# Ketogenic diet with added medium-chain triglycerides versus control diet: acylcarnitines in WM3000 melanoma xenografts in mice

Mice bearing WM3000 human melanoma xenografts were fed a control diet or a ketogenic diet. The ketogenic diet was based on long-chain triglycerides and supplemented with C8 and C10 medium-chain triglycerides. Medium-chain fatty acids enter mitochondria and are oxidised rapidly, which favours ketone body production. Tumor acylcarnitines were measured with a targeted assay.

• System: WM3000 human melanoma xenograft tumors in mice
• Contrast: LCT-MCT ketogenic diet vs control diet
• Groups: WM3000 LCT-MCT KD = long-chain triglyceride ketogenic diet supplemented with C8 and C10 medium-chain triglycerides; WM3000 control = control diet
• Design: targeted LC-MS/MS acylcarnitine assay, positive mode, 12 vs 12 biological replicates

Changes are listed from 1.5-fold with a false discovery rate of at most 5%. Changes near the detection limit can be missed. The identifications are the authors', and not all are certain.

Of 28 compounds tested, 4 were higher and 4 lower in “WM3000 LCT-MCT KD” than in “WM3000 control”.

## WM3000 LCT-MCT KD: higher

| molecule | fold | consistent replicates |
| --- | --- | --- |
| CAR 4:0;OH | 5.7-fold | 12/12 |
| CAR DC5:0;3Me | 2.5-fold | 12/12 |
| CAR 10:0 | 2-fold | 12/12 |
| Tetradecadienoic acid | 1.5-fold | 11/12 |

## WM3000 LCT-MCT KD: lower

| name | fold | consistent replicates |
| --- | --- | --- |
| Isobutyrylcarnitine | 1.7-fold | 11/12 |
| Isovalerylcarnitine | 1.6-fold | 9/12 |
| CAR 18:1 | 1.5-fold | 12/12 |
| CAR 5:1 | 1.5-fold | 10/10 |

Hydroxybutyrylcarnitine (CAR 4:0;OH) rises most strongly, as expected under ketosis. Decanoylcarnitine (CAR 10:0) is about twofold higher, which fits the decanoic acid in the supplement. Branched-chain amino acid-derived acylcarnitines such as isobutyryl-, isovaleryl- and CAR 5:1 carnitine are lower.